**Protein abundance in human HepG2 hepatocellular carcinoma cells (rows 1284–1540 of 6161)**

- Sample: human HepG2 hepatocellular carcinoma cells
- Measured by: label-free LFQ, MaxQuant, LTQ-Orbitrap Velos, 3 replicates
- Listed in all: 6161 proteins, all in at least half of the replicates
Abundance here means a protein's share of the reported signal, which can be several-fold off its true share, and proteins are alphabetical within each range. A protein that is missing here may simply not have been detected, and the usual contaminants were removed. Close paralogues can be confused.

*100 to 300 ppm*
- AAMP
- ABCE1
- ACBD3
- ACSF2
- ACTC1/ACTA1
- ACTR1A
- ADAM10
- ADSS2
- AFDN
- AGO2
- AKAP8L
- ALAD
- ALCAM
- AMPD2
- ANXA11
- ANXA7
- AP1S1
- AP3B1
- APRT
- ARFGEF2
- ARHGAP1
- ARL8A
- ARPC3
- ARPC5
- ASGR2
- ASH2L
- ASL
- ATE1
- ATP6V0A1
- ATXN10
- ATXN2L
- BAG2
- BCLAF1
- BMS1
- BUB3
- BYSL
- CAD
- CALD1
- CAPRIN1
- CARM1
- CBS
- CBX5
- CCAR1
- CCS
- CD59
- CDK11B
- CDK5RAP3
- CEMIP2
- CISD2
- CLINT1
- CLPX
- CLTA
- CNPY3
- COASY
- COG2
- COLGALT1
- COPS3
- COPS5
- COX6B1
- CPSF1
- CPT2
- CRNKL1
- CSDE1
- CSNK2B
- CSTF3
- CTNNA1
- CTSC
- CUL4A
- CUL4B
- DBR1
- DCAF13
- DCTPP1
- DDX6
- DNAJA3
- DNAJC10
- DNAJC13
- DNAJC9
- DRG1
- DUSP3
- DYNC1LI1
- DYNC1LI2
- DYNLRB1
- EIF1AY
- EIF2A
- EIF2B2
- EIF2B4
- EIF3K
- EIF4B
- ELAVL1
- ELMOD2
- ELOB
- ELOC
- EMG1
- EPHA2
- EPS8L2
- ERGIC1
- FAH
- FAHD1
- FASTKD2
- FMNL2
- FTCD
- GATD3
- GET3
- GET4
- GFUS
- GIT1
- GNAS
- GNPAT
- GNPNAT1
- GNS
- GOLGA3
- GOPC
- GPD1
- GRB2
- GTF3C1
- H3-7
- HCFC1
- HDGFL2
- HEXIM1
- HINT2
- HNRNPA0
- HNRNPLL
- HSDL2
- IDI1
- INPP1
- ISOC2
- ITPR2
- KLC1
- KRR1
- LMAN2L
- LSM2
- LYPLA1
- LYPLA2
- LYZ
- MAN2B1
- MAP4
- MAPK3
- MARS2
- MAT2B
- MCRIP1
- METAP1
- MLEC
- MMUT
- MOB4
- MRPL37
- MRPL38
- MRPL4
- MRPL44
- MRPS22
- MRPS35
- MSMO1
- MSN
- MTDH
- MTHFD2
- MTX2
- MYO1C
- MYO1D
- MYO6
- NCLN
- NDUFA8
- NID1
- NIPSNAP3A
- NMT1
- NOL10
- NOP2
- NRDC
- NSDHL
- NUDT21
- NUP107
- NUP214
- NUP85
- OPLAH
- OXSR1
- P4HA1
- PAFAH1B1
- PARN
- PCID2
- PDHB
- PHPT1
- PIP4K2A
- PLBD2
- PLK1
- PLOD3
- POLR1A
- POLR3A
- POP1
- PPL
- PPP3CA
- PPP6R3
- PPWD1
- PRKACA
- PRKCA
- PRKRA
- PRPS1
- PSMB6
- PSMD5
- PSMD7
- PTCD1
- PTPN1
- PWP1
- RAB21
- RAB35
- RAB7A
- RABGAP1
- RAE1
- RAP1B/RAP1BL
- RBBP9
- RCN2
- REEP6
- RNMT
- RPL35A
- RPRD1B
- RPS10/RPS10P5
- RPS15
- RPS23
- RPS6KA1
- RRP9
- RTCA
- S100A1
- S100A13
- SBDS
- SCD
- SEPTIN11
- SERPINB9
- SF1
- SH3GL1
- SH3GLB1
- SHMT1
- SLC16A1
- SMARCC1
- SMU1
- SNRNP40
- SNRPA1
- SNRPD1
- SRP14
- SRSF9
- TGFBR2
- THOC2
- TIGAR
- TMED7/TICAM2
- TOR1AIP1
- TPM3
- TSR1
- TXNDC12
- UBE2I
- UBE2K
- UBFD1
- UBLCP1
- UFL1
- UQCC2
- URB1
- USP10
- UTP18
- UTP4
- VPS13C
- WDR75
- XAB2